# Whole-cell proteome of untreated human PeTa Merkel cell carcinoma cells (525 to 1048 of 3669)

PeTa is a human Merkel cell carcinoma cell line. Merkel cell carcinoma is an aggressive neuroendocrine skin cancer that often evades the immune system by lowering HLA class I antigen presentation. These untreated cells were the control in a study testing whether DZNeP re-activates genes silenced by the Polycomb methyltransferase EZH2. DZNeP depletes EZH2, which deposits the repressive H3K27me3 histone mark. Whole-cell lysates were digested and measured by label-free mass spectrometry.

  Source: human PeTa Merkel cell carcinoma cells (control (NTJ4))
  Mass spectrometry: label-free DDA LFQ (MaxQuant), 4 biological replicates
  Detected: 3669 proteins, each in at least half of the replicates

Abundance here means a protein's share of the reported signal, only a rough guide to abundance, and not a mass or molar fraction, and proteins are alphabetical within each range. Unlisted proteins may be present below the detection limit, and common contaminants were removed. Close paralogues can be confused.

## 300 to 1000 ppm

  ACTL6A
  ACTR3
  AFDN
  AKR1B1
  APMAP
  ARF1/ARF3
  ATP6V1A
  AVIL
  CALU
  CAPZA1
  CARHSP1
  CBX5
  CDK1
  CTNNA1
  CYB5R1
  DNM2
  ERP29
  GNL1
  HPRT1
  KARS1
  NAP1L1
  NDUFS2
  NME2
  NUP210
  PCK2
  PDCD5
  PDIA4
  PGRMC1
  PIN1
  PRXL2A
  PSAP
  PSMA2
  PSMC1
  PSMC2
  PSME2
  PYCR1
  QSOX2
  RAB10
  RBM14
  RBM8A
  RPA1
  RPL17
  RPS15A
  SARNP
  SARS1
  SART3
  SEC23B
  SFXN1
  SRRM2
  SRSF7
  TNPO1
  TPD52L2
  USP14
  VAT1
  YWHAG

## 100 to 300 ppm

  AASDHPPT
  ABCE1
  ABCF1
  ABHD10
  ABRACL
  ACAD9
  ACADVL
  ACAT1
  ACIN1
  ACP1
  ACTR2
  ADAR
  ADH5
  AFG3L2
  AIFM1
  AIMP1
  AK1
  AKR7A2
  ALDH3A2
  ALDH6A1
  ALDH7A1
  ALDH9A1
  AP2A2
  AQR
  ARCN1
  ARHGAP1
  ARHGDIA
  ARL8A
  ARPC1A
  ARPC2
  ARPC4
  ATAD3A
  ATP13A1
  ATP5F1D
  ATP5MF
  ATP5MG
  ATP5PB
  ATP6V0A1
  ATP6V1B2
  ATXN10
  BANF1
  BCAS2
  BCKDHB
  BCLAF1
  BTF3L4
  BUB3
  CAD
  CAP1
  CAPN1
  CAPRIN1
  CAPZB
  CARS1
  CBS
  CBX3
  CCAR1
  CCDC124
  CD9
  CDC37
  CHERP
  CIRBP
  CISD1
  CKAP4
  CKAP5
  CMPK1
  CNBP
  CNDP2
  CNOT1
  CNPY2
  COPB2
  COPG1
  COPS2
  COPS3
  COPS4
  COQ8A
  COX4I1
  COX5B
  CPNE3
  CPSF1
  CPSF6
  CRIP1
  CRTAP
  CSTB
  CSTF3
  CTBP1
  CTNNB1
  CTNNBL1
  CTNND1
  CYRIB
  DACH1
  DAZAP1
  DCTN2
  DCXR
  DDT/DDTL
  DDX18
  DDX21
  DDX23
  DDX39A
  DDX42
  DDX46
  DKC1
  DNAJA1
  DNAJA2
  DNAJB1
  DNM1
  DPY30
  DPYSL4
  DSTN
  DYNC1I2
  DYNC1LI1
  DYNLRB1/DYNLRB2
  ECI2
  EDC4
  EIF1B
  EIF2S1
  EIF2S3/EIF2S3B
  EIF3D
  EIF3E
  EIF3F
  EIF3I
  EIF3L
  EIF3M
  EIF4A2
  EIF4E
  EIF4G1
  EIF4G2
  EIF5
  EIF5B
  ELAVL2
  ELOB
  ENOPH1
  EPCAM
  ERP44
  ESYT1
  FAM162A
  FAM98B
  FASN
  FDPS
  FDXR
  FIP1L1
  FIS1
  FKBP1A
  FKBP5
  FTO
  FUBP3
  FXR1
  G3BP2
  G6PD
  GAA
  GALK1
  GATD3
  GET3
  GFM1
  GFPT1
  GLG1
  GLOD4
  GLRX3
  GLRX5
  GMFB
  GNAO1
  GNB2
  GNS
  GRHPR
  GSN
  HACD3
  HADHB
  HARS1
  HCFC1
  HDHD5
  HDLBP
  HINT1
  HK2
  HMGB3
  HMGCS1
  HP1BP3
  HPCAL1
  HSD17B12
  HSP90AB2P
  HSPB1
  HTATSF1
  IARS2
  IDH3A
  IGF2BP3
  IGF2R
  IGFBP2
  ILVBL
  IMPA1
  IMPDH2
  INA
  ISOC2
  KIF1A
  KIF2A
  KIFC1
  KLC1
  LAMP1
  LAP3
  LETM1
  LGALS3BP
  LIG1
  LIG3
  LMAN1
  LMAN2
  LRBA
  LSM8
  LTA4H
  MACROD1
  MACROH2A2
  MAGOHB
  MAP1S
  MAP2K2
  MAP4
  MAPRE1
  MAT2A
  MBD3
  MMUT
  MTA1
  MTA2
  MTAP
  MTCH2
  MTDH
  MTPN
  MTREX
  MYEF2
  MYL12A/MYL12B/MYL9
  NAA15
  NAMPT
  NANS
  NCAM1
  NDUFA5
  NDUFB10
  NDUFS5
  NEFL
  NEFM
  NELFB
  NIPSNAP1
  NOMO2/NOMO1/NOMO3
  NSUN2
  NT5DC3
  NUCB2
  NUDCD1
  NUDT21
  NUDT5
  NUP133
  NUP153
  NUP155
  NUP205
  NUP62
  NUP93
  NUTF2
  OPA1
  OSBP
  OTUB1
  OXSR1
  PACSIN2
  PAFAH1B1
  PAFAH1B2
  PAK2
  PAPSS1
  PC
  PDCD4
  PDCD6
  PDCD6IP
  PDHB
  PDLIM1
  PDS5A
  PDS5B
  PDXDC1
  PFDN2
  PFDN6
  PGLS
  PGM2
  PHPT1
  PITPNB
  PLEC
  PLP2
  PLRG1
  PNN
  POLR2A
  POLR2B
  PPAT
  PPM1A
  PPME1
  PPP1CC
  PPP1R12A
  PPP1R7
  PPP2CA
  PPP4R3A
  PPP5C
  PRP4K
  PRPF3
  PRPF31
  PRPF4
  PRPF40A
  PRPF6
  PRPSAP2
  PSMA3
  PSMA6
  PSMB2
  PSMB5
  PSMB7
  PSMD1
  PSMD12
  PSMD13
  PSMD6
  PSMD8
  PTMA
  PTPN11
  QARS1
  RAB11B/RAB11A
  RAB14
  RAB3A
  RAB5C
  RAB6A
  RAD21
  RAE1
  RAP1B/RAP1BL
  RAP1GDS1
  RAVER1
  RBM12
  RBM25
  RBM3
  RBM4
  RDX/MSN
  RECQL
  RHOA/RHOC
  RNASET2
  RPA2
  RPA3
  RPL10
  RPL13
  RPL14
  RPL18
  RPL21
  RPL23
  RPL24
  RPL26/RPL26L1
  RPL27
  RPL30
  RPL36
  RPL38
  RPL6
  RPL7A
  RPL8
  RPS11
  RPS14
  RPS16
  RPS17
  RPS2
  RPS20
  RPS21
  RPS25
  RPS26/RPS26P11
  RPS27L
  RPS28
  RPS6KA1
  RPS6KA5
  SAMM50
  SAR1A
  SART1
  SCARB2
  SCFD1
  SCG3
  SCGN
  SCP2
  SCRIB
  SCRN1
  SDHB
  SEC13
  SEC24C
  SEC31A
  SEC63
  SEPHS1
  SEPTIN2
  SEPTIN7
  SF1
  SF3A2
  SGTA
  SH3BGRL3
  SIN3A
  SLC25A1
  SLC25A11
  SLC25A4
  SMARCA4
  SMARCD1
  SMARCE1
  SMC2
  SMC4
  SMU1
  SNCG
  SNRPA
  SNRPA1
  SNRPC
  SNRPE
  SNRPG/SNRPGP15
  SNU13
  SNW1
  SORD
  SPCS2
  SRM
  SRP54
  SRP72
  SRRT
  SRSF10
  SRSF11
  SRSF2
  SRSF6
  SSR4
  STAG2
  STAM
  STAT3
  STRAP
  SUB1
  SUGP2
  SUGT1
  SUN2
  SUPT6H
  SYMPK
  TBCB
  TES
  TFAM
  TFAP2A
  THEM6
  THOC2
  THRAP3
  TIA1
  TIMM44
  TM9SF3
  TMED4
  TMX1
  TOMM22
  TOMM40
  TOP2B
  TPM3
  TPP2
  TRA2B
  TSPO
  TXNRD1
  U2SURP
  UBA3
  UBA6
  UBAP2L
  UBE2D3/UBE2D2
  UBE2I
  UBE2K
  UBE2M
  UBE2V2
  UBR4
  UBR7
  UCHL3
  UFL1
  UHRF1
  UMPS
  UQCRB
  UQCRFS1/UQCRFS1P1
  UQCRH
  USO1
  USP39
  VAPB
  VBP1
  VDAC3
  VPS29
  VRK1
  VTA1
  WARS1
  WBP11
  WDR1
  XPO5
  XPOT
  YBX1
  ZFR